Guanine nucleotide-binding protein G(i) subunit alpha-2 (GNAI2), Homo sapiens (entries 1 to 285 of 1426)

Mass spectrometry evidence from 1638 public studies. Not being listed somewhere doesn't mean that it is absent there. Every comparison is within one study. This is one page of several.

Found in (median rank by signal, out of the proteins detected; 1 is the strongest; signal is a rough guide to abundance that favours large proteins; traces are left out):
dermal interstitial fluid	#14 of 1300 (1 study)
CD8+ CAR-T cells	#37 of 6400 (1 study)
HFE145 cells	#34 of 2400 (1 study)
microglia	#85 of 7200 (1 study)
CD4+ CAR-T cells	#75 of 5100 (1 study)
temporal lobe	#68 of 3800 (1 study)
liver sinusoidal endothelial cells	#94 of 6800 (1 study)
iPSC-derived dopaminergic neurons	#110 of 8800 (1 study)
skin mast cells	#64 of 2900 (1 study)
adipose tissue mast cells	#67 of 3000 (1 study)
mature monocyte-derived dendritic cells	#76 of 3800 (1 study)
macrophages	#79 of 3600 (2 studies, 60 to 98)
hepatic stellate cells	#110 of 6400 (1 study)
monocyte-derived mature dendritic cells (Homo sapiens with Human alphaherpesvirus 1)	#85 of 3900 (1 study)
monocyte-derived mature dendritic cells (Homo sapiens with Human alphaherpesvirus 2)	#85 of 3900 (1 study)
mature monocyte-derived dendritic cells (Homo sapiens with human herpesvirus 1)	#85 of 3800 (1 study)
monocyte-derived mature dendritic cells	#87 of 3900 (1 study)
liver metastasis	#120 of 7000 (1 study)
neutrophils	#82 of 2900 (5 studies, 68 to 530)
blood neutrophils	#93 of 3500 (10 studies, middle half 77 to 110)
HBLAK cells	#78 of 2400 (1 study)
mature monocyte-derived dendritic cells (Homo sapiens with human herpesvirus 2)	#100 of 3800 (1 study)
parietal cortex	#100 of 3700 (1 study)
iPSC-derived endothelial cells	#140 of 6700 (1 study)
memory T cells	#130 of 5500 (1 study)
transplanted colon organoids	#120 of 4700 (1 study)
brain organoids (Homo sapiens with Oropouche virus)	#130 of 5200 (1 study)
occipital cortex	#110 of 3800 (1 study)
monocytes (Homo sapiens with Zika virus)	#97 of 2800 (1 study)
intermediate monocytes	#120 of 4100 (1 study)
iPSC-derived microglia	#130 of 4800 (4 studies, 65 to 160)
chronic lymphocytic leukemia cells	#120 of 3800 (3 studies, 57 to 260)
cardiac microtissue	#110 of 3300 (1 study)
monocyte-derived macrophages	#120 of 3400 (11 studies, middle half 110 to 180)
lung microvascular endothelial cells	#130 of 4600 (1 study)
monocytes	#110 of 2800 (3 studies, 85 to 340)
peripheral blood AML blasts	#150 of 5500 (1 study)
cardiac endothelial cells	#190 of 8400 (1 study)
thoracic aorta	#170 of 6800 (1 study)
craniopharyngioma	#130 of 3600 (1 study)
temporal cortex	#150 of 4800 (2 studies, 96 to 200)
peripheral blood leukemia cells	#160 of 5600 (3 studies, 130 to 210)
iPSC-derived astrocytes	#180 of 6800 (4 studies, 68 to 220)
N/TERT-1 keratinocytes	#180 of 6900 (1 study)
gingival crevicular fluid (Homo sapiens with microbial community)	#110 of 2500 (1 study)
GAMG cells	#190 of 7000 (2 studies, 81 to 300)
HFE cells	#93 of 1700 (1 study)
high-grade glioma	#140 of 3500 (2 studies, 68 to 210)
valve interstitial cells	#200 of 7600 (1 study)
iPSC-derived macrophages	#160 of 4500 (4 studies, 95 to 380)
blood outgrowth endothelial cells	#220 of 8300 (1 study)
low-density neutrophils	#140 of 3200 (1 study)
premotor cortex	#150 of 3700 (1 study)
differentiated neurons	#140 of 3200 (1 study)
VM-Cub-1 cells	#120 of 2400 (1 study)
naive B cells	#150 of 3300 (2 studies, 130 to 160)
differentiated neural progenitor cells	#200 of 5900 (1 study)
pluripotent stem cell-derived neurons	#170 of 4100 (1 study)
iris	#140 of 2800 (1 study)
pancreatic tumor	#230 of 7600 (3 studies, 230 to 1500)
HUVEC	#220 of 6300 (6 studies, 100 to 640)
H441 cells	#240 of 7600 (3 studies, 210 to 580)
aortic endothelial cells	#220 of 6100 (2 studies, 200 to 230)
liver endothelial cells	#260 of 8400 (1 study)
CuFi-5 cells	#170 of 3700 (1 study)
U251 cells	#210 of 5400 (3 studies, 180 to 300)
Hs 578T cells	#220 of 5800 (1 study)
proximal tubular epithelial cells	#230 of 6400 (1 study)
platelets	#160 of 3100 (7 studies, 140 to 680)
naive T cells	#210 of 5400 (1 study)
thymus	#160 of 3100 (1 study)
lung endothelial cells	#270 of 8500 (1 study)
umbilical cord blood	#140 of 2200 (1 study)
gingival epithelial cells	#100 of 1100 (1 study)
skin-derived mast cells	#190 of 4100 (1 study)
substantia nigra	#170 of 3200 (4 studies, 83 to 290)
anus	#160 of 2600 (1 study)
DKFZ-BT66 cells	#230 of 5700 (1 study)
induced regulatory T cells	#180 of 3500 (1 study)
lentoid bodies	#290 of 8700 (1 study)
SW1710 cells	#160 of 2500 (1 study)
circulating osteoprogenitor cells	#170 of 2900 (1 study)
peripheral blood mononuclear cells	#240 of 5700 (4 studies, 81 to 1900)
iPSC-derived midbrain dopaminergic neurons	#270 of 6800 (2 studies, 120 to 420)
endothelial cells	#170 of 2700 (2 studies, 87 to 250)
meibomian gland carcinoma cells	#200 of 3800 (1 study)
B cells	#180 of 2900 (3 studies, 110 to 420)
brain endothelial cells	#310 of 8500 (1 study)
kidney endothelial cells	#310 of 8500 (1 study)
ReN-derived astrocytes	#160 of 2300 (1 study)
placental villi (Homo sapiens with Zika virus)	#190 of 3200 (1 study)
SK-N-SH cells	#200 of 3300 (1 study)
CD8+ T cells	#170 of 2400 (4 studies, 100 to 280)
cerebral organoids	#260 of 5700 (8 studies, middle half 220 to 300)
jejunal enteroids	#280 of 6700 (1 study)
LGG275 astrocytoma cells	#250 of 5300 (1 study)
ML-2 cells	#260 of 5800 (1 study)
placental villi	#200 of 3200 (1 study)
regulatory T cells	#190 of 3100 (1 study)
gingival fibroblasts (Homo sapiens with Human alphaherpesvirus 1)	#250 of 5200 (1 study)
AML blasts	#270 of 5800 (2 studies, 160 to 380)
Tig120 fibroblasts	#210 of 3500 (1 study)
placenta	#140 of 1600 (3 studies, 110 to 570)
SK-N-SH cells (Homo sapiens with West Nile virus)	#200 of 3200 (1 study)
epiretinal membrane	#120 of 1200 (1 study)
lung	#210 of 3200 (10 studies, middle half 160 to 320)
WM239A cells	#310 of 7200 (1 study)
dermis	#180 of 2300 (3 studies, 140 to 370)
neuroepithelial stem cells	#210 of 3200 (1 study)
iPSC-derived astrocytes (Homo sapiens with JC polyomavirus)	#320 of 7600 (1 study)
THP-1 cells (Homo sapiens with Semliki Forest virus)	#260 of 4900 (1 study)
patient-derived glioblastoma cells	#240 of 4100 (1 study)
CD34+ hematopoietic stem/progenitor cells	#310 of 7000 (1 study)
skeletal muscle myotubes	#220 of 3400 (2 studies, 160 to 280)
MUTZ-3 cells	#240 of 4200 (1 study)
colon goblet cells	#310 of 6800 (1 study)
lung tumor	#260 of 4700 (5 studies, 160 to 430)
bile duct	#200 of 2800 (2 studies, 150 to 250)
SKM-1 cells	#300 of 6000 (1 study)
conventional CD4+ T cells	#210 of 3000 (1 study)
cardiac fibroblasts	#220 of 3200 (2 studies)
CD3+ T cells	#220 of 3100 (1 study)
carotid atherosclerotic plaque	#220 of 3000 (2 studies, 210 to 220)
endothelial colony forming cells	#360 of 8300 (1 study)
OECM-1 cells	#320 of 6700 (1 study)
sonicate fluid	#210 of 2700 (1 study)
prostate cancer cells	#330 of 7100 (3 studies, 310 to 1500)
bone marrow mesenchymal stromal cells	#280 of 4800 (2 studies, 83 to 470)
HPNE cells	#280 of 4900 (1 study)
organotypic epidermis	#330 of 6700 (1 study)
medulla oblongata	#220 of 2900 (1 study)
Mono-Mac-6 cells	#310 of 6000 (1 study)
neural stem cell spheroids	#210 of 2600 (1 study)
CD4+ T cells	#290 of 5200 (4 studies, 200 to 380)
iPSC-derived cortical neurons	#300 of 5500 (2 studies, 260 to 330)
visceral adipose tissue	#190 of 2300 (3 studies, 130 to 300)
HSB-2 cells	#240 of 3300 (1 study)
internal thoracic artery endothelial cells	#220 of 3000 (1 study)
NB4 cells	#290 of 4900 (2 studies, 220 to 360)
SK-N-SH cells (Homo sapiens with Japanese encephalitis virus)	#230 of 3200 (1 study)
OV231 cells	#350 of 7200 (1 study)
T cells	#250 of 3700 (7 studies, 99 to 560)
iPSC-derived neurons	#340 of 6800 (6 studies, 71 to 550)
HFFF2 cells	#340 of 6700 (1 study)
aortic smooth muscle cells	#300 of 5300 (1 study)
white matter	#190 of 2000 (6 studies, 72 to 500)
leukocytes	#120 of 880 (1 study)
neural stem cells	#380 of 8400 (2 studies, 330 to 440)
aortic valve	#260 of 3800 (1 study)
infrarenal aorta	#200 of 2300 (1 study)
brain	#280 of 4500 (4 studies, 71 to 400)
activated CD4+ T cells	#250 of 3400 (1 study)
brain microvascular endothelial cells	#300 of 4900 (5 studies, 250 to 330)
brainstem	#270 of 4000 (1 study)
bladder cancer cell lines	#300 of 4900 (1 study)
acute myeloid leukemia cells	#280 of 4300 (1 study)
pancreatic tumor stroma	#190 of 1900 (1 study)
HMEC-1 cells	#250 of 3300 (1 study)
umbilical vein endothelial cells	#280 of 4100 (6 studies, 180 to 530)
intracellular in epithelial cells (Pseudomonas aeruginosa with Homo sapiens)	#280 of 4200 (1 study)
LOUCY cells	#270 of 3600 (1 study)
gastric tumor tissue immune cells	#180 of 1600 (1 study)
EA.hy926 cells	#390 of 7900 (2 studies, 140 to 650)
MelJuSo cells	#320 of 5000 (2 studies, 200 to 430)
retinal pigment epithelium	#380 of 7100 (1 study)
adrenal gland	#360 of 6300 (3 studies, 210 to 480)
cortical organoids	#310 of 4800 (5 studies, 150 to 990)
THP-1 macrophages	#320 of 4900 (9 studies, middle half 240 to 400)
coronary artery endothelial cells	#280 of 3900 (4 studies, 210 to 940)
blood platelets	#230 of 2600 (4 studies, 130 to 330)
KM12SM cells	#370 of 6700 (1 study)
carotid artery	#210 of 2200 (1 study)
keratinocytes	#290 of 4000 (5 studies, 220 to 930)
cholangiocytes	#390 of 7500 (1 study)
SW480 cells	#370 of 6500 (9 studies, middle half 360 to 1200)
olfactory bulb	#250 of 3000 (2 studies, 220 to 280)
mitral valve	#200 of 1900 (2 studies, 190 to 200)
inner limiting membrane	#120 of 670 (1 study)
ARPE-19 cells	#380 of 6600 (2 studies, 270 to 490)
hTERT RPE-1 cells	#400 of 7100 (3 studies, 380 to 1300)
ovarian tumor	#400 of 7300 (3 studies, 360 to 420)
OCI-AML5 cells	#360 of 5900 (1 study)
HSMM-C3 cells	#300 of 4100 (1 study)
glioma stem cells	#400 of 7000 (3 studies, 320 to 500)
MEG-01 cells	#400 of 7300 (2 studies, 260 to 550)
glioblastoma cells	#280 of 3600 (7 studies, 77 to 1500)
CD34+ bone marrow cells	#300 of 4100 (1 study)
uterine fluid	#240 of 2400 (1 study)
iPSC-derived myoblasts	#370 of 5700 (1 study)
oral squamous cell carcinoma	#330 of 4600 (1 study)
synovial fibroblasts	#380 of 6000 (1 study)
peritoneum	#88 of 320 (1 study)
jejunal enterocytes	#380 of 6200 (1 study)
IMR-90 cells	#420 of 7500 (1 study)
KM12C cells	#400 of 6800 (1 study)
intestinal epithelial cell monolayers	#360 of 5500 (1 study)
breast	#250 of 2600 (5 studies, 150 to 350)
jejunal mucosa	#400 of 6400 (1 study)
femoral artery	#300 of 3600 (1 study)
PEER cells	#290 of 3400 (1 study)
PL-21 cells	#380 of 5700 (1 study)
dermal fibroblasts	#370 of 5300 (10 studies, middle half 300 to 470)
olfactory mucosa	#290 of 3300 (1 study)
MOLT-16 cells	#290 of 3400 (1 study)
WI-38 cells	#250 of 2500 (1 study)
dermal lymphatic endothelial cells	#340 of 4600 (1 study)
bronchial epithelial cells (Homo sapiens with Severe acute respiratory syndrome-related coronavirus)	#370 of 5400 (1 study)
astrocytes	#320 of 4000 (3 studies, 230 to 610)
P12-ICHIKAWA cells	#290 of 3300 (1 study)
enteroids	#410 of 6300 (1 study)
frontal lobe	#280 of 3000 (1 study)
SU.86.86 cells	#460 of 7900 (1 study)
MV4-11 cells	#420 of 6700 (5 studies, 120 to 650)
lymphoma cell lines	#490 of 9100 (1 study)
U-87 MG cells	#370 of 5200 (4 studies, 130 to 530)
skin organoid epidermis	#440 of 7100 (1 study)
NCI-H660 cells	#510 of 9500 (1 study)
frontal cortex	#310 of 3500 (6 studies, 84 to 400)
3D bone model	#300 of 3300 (1 study)
adipose-derived stem cells	#290 of 3100 (1 study)
appendix	#240 of 2000 (1 study)
CCRF-CEM cells	#320 of 3600 (1 study)
SIG-M5 cells	#400 of 5800 (1 study)
EOL-1 cells	#400 of 5900 (1 study)
tonsil	#320 of 3600 (2 studies, 160 to 470)
ovary	#320 of 3600 (2 studies, 250 to 390)
OCI-AML3 cells	#380 of 5100 (2 studies, 340 to 420)
glioblastoma stem cells	#290 of 2900 (2 studies, 96 to 480)
H4 cells	#380 of 5100 (1 study)
HL-60 cells	#330 of 3800 (5 studies, 230 to 660)
ALL-SIL cells	#310 of 3300 (1 study)
cultured cancer cells	#490 of 8300 (1 study)
red blood cells	#130 of 550 (3 studies, 120 to 450)
middle temporal gyrus	#310 of 3200 (1 study)
RT-112 cells	#270 of 2600 (1 study)
143B cells	#360 of 4500 (1 study)
olfactory neuroepithelial cells	#290 of 2900 (1 study)
colon submucosa/wall	#300 of 3000 (1 study)
PLB-985 cells	#420 of 5900 (1 study)
iPSC-derived skeletal muscle cells	#180 of 1200 (1 study)
lung adenocarcinoma	#380 of 4800 (2 studies, 230 to 520)
HFF-1 cells	#370 of 4700 (4 studies, 350 to 660)
brown adipocytes	#300 of 3100 (1 study)
skin tumor	#320 of 3500 (2 studies, 190 to 450)
pancreatic ductal adenocarcinoma xenograft (Homo sapiens with Mus musculus)	#290 of 2800 (1 study)
leukemic stem/progenitor cells	#480 of 7800 (1 study)
fibroblasts	#410 of 5700 (6 studies, 180 to 1200)
muscle-tendon tissue	#300 of 3000 (1 study)
melanoma	#480 of 7300 (3 studies, 400 to 1100)
prostate tumor orthograft (Homo sapiens with Mus musculus)	#300 of 3000 (1 study)
RPTEC/TERT1 cells	#290 of 2700 (1 study)
prostate	#280 of 2500 (4 studies, 240 to 560)
hTERT-BJ-5ta fibroblasts	#270 of 2300 (1 study)
THP-1 cells	#370 of 4400 (19 studies, middle half 300 to 520)
ECRF24 cells	#320 of 3300 (1 study)
coronary artery smooth muscle cells	#340 of 3600 (2 studies)
cortical neurons	#260 of 2200 (1 study)
pancreatic tumor epithelium	#320 of 3200 (1 study)
teratoma	#330 of 3400 (1 study)
pheochromocytoma cells	#340 of 3600 (1 study)
EGI-1 cells	#440 of 5800 (1 study)
Mast97 cells	#540 of 8700 (1 study)
MOLM-13 cells	#400 of 4800 (4 studies, 370 to 480)
PEO1 cells	#460 of 6300 (1 study)
mobilized peripheral blood CD34+ cells	#530 of 8300 (1 study)
nasal epithelium ALI culture	#380 of 4300 (1 study)
KG-1 cells	#450 of 6000 (1 study)
sensorimotor cortex	#330 of 3200 (1 study)
QH cells	#350 of 3500 (1 study)
RH36 cells	#380 of 4300 (1 study)
midbrain organoids	#390 of 4400 (2 studies, 340 to 440)
bronchial epithelial cells (Homo sapiens with Severe acute respiratory syndrome coronavirus 2)	#430 of 5400 (1 study)
cerebral cortex	#400 of 4600 (6 studies, 280 to 1200)
ventricular zone	#300 of 2600 (1 study)
choroid plexus organoids	#480 of 6300 (1 study)
trigeminal ganglion	#290 of 2300 (1 study)
KCNR cells	#560 of 8700 (1 study)
CD4+CCR6+ T cells	#420 of 5000 (1 study)
kidney tubular epithelial cells	#580 of 9200 (1 study)
vertebral bone marrow	#170 of 760 (1 study)
KARPAS-45 cells	#350 of 3400 (1 study)
ME-1 cells	#460 of 5800 (1 study)
SEM cells	#550 of 8100 (1 study)
DAOY cells	#470 of 5900 (2 studies, 370 to 580)
myospheres	#300 of 2500 (1 study)